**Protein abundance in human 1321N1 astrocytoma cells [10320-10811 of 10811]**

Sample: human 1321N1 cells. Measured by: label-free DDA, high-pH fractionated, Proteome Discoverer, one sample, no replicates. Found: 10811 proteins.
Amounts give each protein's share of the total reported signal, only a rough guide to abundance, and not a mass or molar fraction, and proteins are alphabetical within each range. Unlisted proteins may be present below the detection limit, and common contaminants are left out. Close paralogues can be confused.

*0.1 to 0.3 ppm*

- ADAM23
- ANKS6
- APLP1
- ARG1
- ARSJ
- ASAH2
- ATG4A
- BFAR
- BIRC3
- BRME1
- CACNB2
- CAPN13
- CDKN1B
- CHIC1
- CNKSR3
- CPEB3
- CREBZF
- DACT1
- DCUN1D2
- DDN
- EPB41L4A
- EPHA5
- ERCC8
- ERVMER34-1
- FOXO6
- GALNT13
- GPRIN2
- HOXA1
- HOXA13
- HSD11B1
- HSD3B7
- IFFO2
- IL17RB
- JDP2
- KDM6B
- KIF27
- KLHDC8B
- LEPR
- LRFN4
- LRG1
- MAGEA2
- MFSD3
- MGARP
- MST1
- MX2
- MZF1
- NELL2
- NKX6-1
- OLFML3
- PADI1
- PCSK2
- PLA2G3
- PLEKHG6
- PLEKHM3
- PLK2
- PRDM8
- RALGDS
- RASGRF2
- RGS1
- RITA1
- SEC16B
- SHANK3
- SLC10A3
- SLC16A7
- SLC16A9
- SLC2A4
- SLC39A5
- SLC9A7
- SMAD7
- SNCG
- STC2
- STOX2
- SUSD1
- TCAF2
- TDRD15
- TMEM163
- TMEM17
- TMEM184B
- TMEM30B
- TP53INP2
- TSPAN5
- ULBP3
- VANGL2
- VCAM1
- VWA5B2
- WDR25
- ZBTB25
- ZC3H12D
- ZNF213
- ZNF225
- ZNF282
- ZNF341
- ZNF394
- ZNF395
- ZNF440
- ZNF615
- ZNF701
- ZNF77
- ZNF784
- ZNF813
- ZSWIM5

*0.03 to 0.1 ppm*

- ABCB9
- ABCD2
- ABCG2
- ABHD13
- ACE2
- ACP3
- ADAMTSL4
- ADCK1
- ADCK2
- ADGRE2
- ADIPOR2
- ADPRM
- AGBL5
- AGPAT4
- ANKRD30B
- ANKRD33B
- ANKRD36C
- AP3B2
- ASPHD2
- ATF3
- ATP4A
- ATXN7L1
- B3GALNT1
- B4GALT2
- BACH2
- BBS10
- BEND4
- BMP3
- BRSK1
- BTBD19
- BTBD3
- BTG1
- C12orf60
- C1orf210
- C2orf15
- C2orf88
- CACNA2D2
- CALB1
- CALHM2
- CBX7
- CCDC125
- CCDC126
- CCDC190
- CCL20
- CCND2
- CDHR5
- CDK20
- CDNF
- CDX1
- CEP85L
- CFI
- CHL1
- CHST2
- CHST6
- COQ2
- COX10
- CREB3L4
- CRISPLD1
- CYP26B1
- CYP39A1
- CYP4F11
- CYSRT1
- CYTH4
- DACT2
- DAPP1
- DDIT3
- DDO
- DKK1
- DNAJC24
- DNM3
- DNMT3B
- DUSP1
- DUSP16
- DUSP5
- DZIP1L
- EFCAB2
- EGF
- EGR1
- EIF4EBP3
- EMILIN3
- ENPP3
- EPHB1
- EPN3
- ETFBKMT
- F7
- FAM110B
- FAM174A
- FAM43A
- FAM50B
- FBXO10
- FMOD
- FOXO1
- FRMPD4
- FZD3
- GIN1
- GNAZ
- GNG11
- GP1BB
- GPT
- GRAMD2A
- GRHL3
- HARBI1
- HECW1
- HINFP
- HOXC10
- HOXD13
- HTRA3
- ICAM5
- IER5L
- IL22RA1
- IL27RA
- IL32
- IRAK3
- IRF1
- IRX5
- KATNAL2
- KIAA0319
- KLHL24
- KLHL29
- KLHL9
- KLK1
- KLK11
- KLK8
- LHX4
- LMOD1
- LONRF3
- LPAR2
- LRATD1
- LRRC75A
- LRRK1
- MAP7D2
- MAPK4
- MAPK8IP3
- MAT1A
- MICU3
- MID2
- MMP17
- MMP3
- MNX1
- MOB3B
- MPPED2
- MSX2
- MTMR7
- MTMR8
- MTRFR
- MUC17
- MYT1
- NCKAP5
- NEFH
- NEIL1
- NETO2
- NKX2-5
- NOXA1
- NPAS2
- NPM2
- NR3C2
- NRIP3
- NXPH4
- OCA2
- OLFM4
- ONECUT1
- PAPLN
- PCDHB13
- PCDHB3
- PCDHB5
- PCMTD2
- PCNX1
- PDE9A
- PECAM1
- PEX11G
- PHETA1
- PHTF1
- PIP5K1B
- PITX1
- PITX2
- PKNOX2
- POU3F3
- PPP1R14A
- PPP1R15A
- PPP1R3B
- PREX2
- PRKCB
- PROC
- PROSER3
- PRRX2
- PRSS12
- PRTG
- PTPRH
- RAB11FIP3
- RAPGEF3
- RAPGEFL1
- RASGRP2
- RASL12
- RBPMS2
- RNF144B
- RNF17
- RNFT2
- RNLS
- ROBO3
- RUNX1T1
- S1PR5
- SALL4
- SAMD12
- SAYSD1
- SCARF2
- SCML1
- SCML4
- SELENOM
- SFT2D1
- SGSM1
- SHC2
- SIM2
- SKAP2
- SLC22A5
- SLC25A38
- SLC25A42
- SLC2A10
- SLC39A4
- SLC66A2
- SLX1A
- SMOC1
- SMPD3
- SNAP91
- SOBP
- SPNS2
- SPON2
- ST7L
- ST8SIA4
- STAC
- STIMATE
- SYT12
- SYT6
- TAPBPL
- TBX20
- TENT5A
- TESK1
- TGFA
- THRB
- TLCD1
- TLX3
- TMEM134
- TMEM184A
- TMEM238
- TMEM45A
- TMEM50B
- TNFRSF14
- TNFRSF19
- TNFSF10
- TOB2
- TOMM40L
- TRIB1
- TRIM23
- TRIM34
- TSPAN7
- TTC22
- ULK2
- UNC5C
- WDR72
- WIPF3
- WT1
- XBP1
- XIRP1
- ZBED6
- ZBTB34
- ZC3H6
- ZDHHC23
- ZFPM2
- ZIC5
- ZMAT4
- ZMYM5
- ZNF107
- ZNF112
- ZNF181
- ZNF202
- ZNF224
- ZNF23
- ZNF256
- ZNF28
- ZNF33A
- ZNF34
- ZNF350
- ZNF37A
- ZNF431
- ZNF468
- ZNF480
- ZNF513
- ZNF550
- ZNF558
- ZNF585B
- ZNF586
- ZNF611
- ZNF675
- ZNF716
- ZNF75A
- ZNF774
- ZNF805
- ZNF85
- ZNF91
- ZNG1C
- ZSCAN12
- ZSCAN22
- ZSWIM7

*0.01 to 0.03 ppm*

- AATK
- APBB1IP
- ARID5A
- ATP6V1C2
- BMP7
- CASKIN1
- CCDC142
- CD22
- CDYL2
- CFLAR
- CR2
- ECEL1
- EML6
- EPHB6
- ERVK-19
- EYA1
- F12
- F2RL1
- FAXC
- FIGNL2
- FMO4
- FTCD
- GFRA1
- GJA5
- H1-4
- HS3ST1
- IL22RA2
- ITGB7
- JOSD2
- KCNK5
- KCTD13
- KRBA1
- LDB3
- LIPH
- MRAS
- MYO7A
- MYPOP
- NEURL1B
- NPC1L1
- PAQR9
- PERP
- PHF11
- PHTF2
- PNMA8A
- RHPN1
- RNF157
- SCAND1
- SETD4
- SLC15A2
- SLC26A1
- SLC9A2
- SLC9B2
- SOCS5
- SPATA7
- STARD9
- SYTL3
- TMEM208
- TNFRSF10D
- TNNC1
- TRMT10B
- TSPAN33
- TTLL7
- WNT5A
- ZBTB26
- ZFHX2
- ZNF133
- ZNF169
- ZNF25
- ZNF273
- ZNF398
- ZNF432
- ZNF439
- ZNF571
- ZNF614
- ZNF74
- ZNF888

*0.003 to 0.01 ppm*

- AZIN1
- BTN3A3
- GRAMD1B
- KMT5C
- MAB21L1
- STMND1
- THRA
- TTC23
- ZDHHC9
- ZNF501
- ZNF660
- ZNF81

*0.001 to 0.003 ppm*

- LINC03040